Title: Cysteinesulfinic acid

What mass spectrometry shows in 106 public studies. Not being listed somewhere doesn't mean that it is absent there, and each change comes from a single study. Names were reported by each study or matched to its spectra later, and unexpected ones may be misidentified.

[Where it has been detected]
- blood plasma (Homo sapiens) — 15 studies
- blood serum (Homo sapiens) — 9 studies
- liver (Mus musculus) — 6 studies
- cecal contents (Mus musculus) — 4 studies
- blood serum (Mus musculus) — 4 studies
- feces (Homo sapiens) — 3 studies
- CD8 T cells (Mus musculus) — 3 studies
- blood plasma (Mus musculus) — 3 studies
- hippocampus (Rattus norvegicus) — 3 studies
- skeletal muscle (Bos taurus) — 2 studies
- blood serum (Canis lupus familiaris) — 2 studies
- liver (Homo sapiens) — 2 studies
- feces (Mus musculus) — 2 studies
- lung (Mus musculus) — 2 studies
- cecum (Mus musculus) — 2 studies
- colon contents (Mus musculus) — 2 studies
- bone marrow-derived macrophages (Mus musculus) — 2 studies
- brain (Rattus norvegicus) — 2 studies
- uterine fluid (Bos taurus) — 1 study
- whole animal (Caenorhabditis elegans) — 1 study
- L1 larva (Caenorhabditis elegans) — 1 study
- cultured cells (Candida albicans) — 1 study
- MDCK cells (Canis lupus familiaris) — 1 study
- blood plasma (Capra hircus) — 1 study
- milk (Capra hircus) — 1 study
- larva (Danio rerio) — 1 study
- liver (Danio rerio) — 1 study
- cultured cells (Escherichia coli) — 1 study
- edible part (Glycine max) — 1 study
- pancreas (Homo sapiens) — 1 study
- scalp (Homo sapiens) — 1 study
- HT-29 cells (Homo sapiens) — 1 study
- breast milk (Homo sapiens) — 1 study
- cord blood plasma (Homo sapiens) — 1 study
- blood serum (Homo sapiens with Plasmodium falciparum) — 1 study
- urine (Homo sapiens) — 1 study
- HOG cells (Homo sapiens) — 1 study
- blood (Homo sapiens) — 1 study
- fallopian tube epithelial cells (Homo sapiens) — 1 study
- ovarian cancer cells (Homo sapiens) — 1 study
- esophagus (Homo sapiens) — 1 study
- U2OS cells (Homo sapiens) — 1 study
- IMR-90 cells (Homo sapiens) — 1 study
- H1299 cells (Homo sapiens) — 1 study
- HEK293T cells (Homo sapiens) — 1 study
- glioma stem cells (Homo sapiens) — 1 study
- induced pluripotent stem cells (Mus musculus) — 1 study
- embryonic stem cells (Mus musculus) — 1 study
- cecal contents (Mus musculus with Clostridioides difficile) — 1 study
- kidney cortex (Mus musculus) — 1 study
- podocytes (Mus musculus) — 1 study
- red blood cells (Mus musculus) — 1 study
- duodenum (Mus musculus) — 1 study
- brain (Mus musculus) — 1 study
- cecum (Mus musculus with Escherichia coli) — 1 study
- tumor-infiltrating neutrophils (Mus musculus) — 1 study
- heart (Mus musculus) — 1 study
- cecal contents (Mus musculus with Eggerthella lenta) — 1 study
- large intestine contents (Mus musculus) — 1 study
- large intestine contents (Mus musculus with Eggerthella lenta) — 1 study
- small intestine contents (Mus musculus) — 1 study
- small intestine contents (Mus musculus with Eggerthella lenta) — 1 study
- colon mucosa (Mus musculus) — 1 study
- cortex (Mus musculus) — 1 study
- hippocampus (Mus musculus) — 1 study
- proximal small intestine contents (Mus musculus) — 1 study
- mid small intestine contents (Mus musculus) — 1 study
- distal small intestine contents (Mus musculus) — 1 study
- spleen (Mus musculus) — 1 study
- bone marrow-derived macrophages (Mus musculus with Escherichia coli) — 1 study
- lung tumor-derived cell lines (Mus musculus) — 1 study
- colon (Mus musculus) — 1 study
- edible part (Musa acuminata) — 1 study
- edible part (Phaseolus vulgaris) — 1 study
- edible part (Pyrus communis) — 1 study
- hypothalamus (Rattus norvegicus) — 1 study
- liver (Rattus norvegicus) — 1 study
- right ventricle (Rattus norvegicus) — 1 study
- lung (Rattus norvegicus) — 1 study
- blood plasma (Rattus norvegicus) — 1 study
- edible part (Spinacia oleracea) — 1 study
- liver (Sus scrofa) — 1 study
- cultured cells (Toxoplasma gondii) — 1 study
- stromatolite mat (microbial community) — 1 study
- feces (microbial community with Mus musculus) — 1 study
- feces (microbial community with Homo sapiens) — 1 study
- seawater (microbial community) — 1 study
- sea ice (microbial community) — 1 study

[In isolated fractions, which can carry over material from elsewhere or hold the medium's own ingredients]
- breast milk, fat fraction (Homo sapiens) — 1 study
- breast milk, skim fraction (Homo sapiens) — 1 study
- C2C12 myotubes, culture medium (Mus musculus) — 1 study
- HL-1 cells, culture medium (Mus musculus) — 1 study

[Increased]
- serum of patients tested for SARS-CoV-2 | severe COVID-19 vs SARS-CoV-2 negative | 1.5-fold (n=15)
- luminal contents of the cecum of C57BL/6 mice | amoxicillin vs vehicle | 2.9-fold (n=6)
- esophageal mucosa tissue from people with or without esophageal squamous cell carcinoma | early stage ESCC tumour vs normal tissue | 2.7-fold (n=16)
- whole 7-day-old zebrafish larvae | ndufs2-/- vs wild type | 3.8-fold (n=3)
- liver of adult male C57BL/6J mice | CDAHFD for 8 weeks vs standard chow diet | 2.8-fold (n=6)
- liver of adult male C57BL/6J mice | CDAHFD for 12 weeks vs standard chow diet | 2.8-fold (n=6)
- liver of 1-year-old rats | human amylin transgenic (HIP) vs wild type | 35-fold (n=10)
- liver of adult female BALB/c mice | 4T1 breast cancer (14 days) vs sham, in wild type | 4.2-fold (n=5)
- human U2OS osteosarcoma cells with AP20187-dimerizable PERK | AP20187 8 h vs vehicle, wild-type ATF4 | 1.5-fold (n=3)

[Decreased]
- brain of 1-year-old rats | HIP human amylin transgenic vs wild type | 2-fold (n=10)
- cecal content of cefoperazone-treated adult C57BL/6 mice | 30 h after C. difficile challenge vs before challenge | 4-fold (n=7)
- colon tissue of TIGAR-floxed mice | intestinal epithelium-specific TIGAR knockout vs wild type, both with DSS | 2.4-fold (n=3)
- heart of symptomatic mice | CHCHD10 S59L/+ knock-in vs wild type | 4.6-fold (n=12)
- human HEK293 cells | TRAP1 knockout vs wild type, both DMSO-treated | 23-fold (n=3)
- human HOG oligodendroglioma cells expressing empty vector | BAY 2402234 vs DMSO, in empty-vector cells | 2.8-fold (n=8)
- human HOG oligodendroglioma cells expressing IDH1 R132H | BAY 2402234 vs DMSO, in IDH1 R132H cells | 5.6-fold (n=8)
- liver of pigs | Pseudomonas aeruginosa sepsis (18 h) vs saline infusion | 1.8-fold (n=9)
- lungs of adult female C3H/HeN mice | hyperoxia (>95% O2) vs room air, saline-treated | 2.3-fold (n=3)
- lungs of adult female C57BL/6 mice | hyperoxia (>95% O2) vs room air, saline-treated | 9.6-fold (n=3)
- lungs of adult male C57BL/6 mice | hyperoxia (>95% O2) vs room air, saline-treated | 6.7-fold (n=3)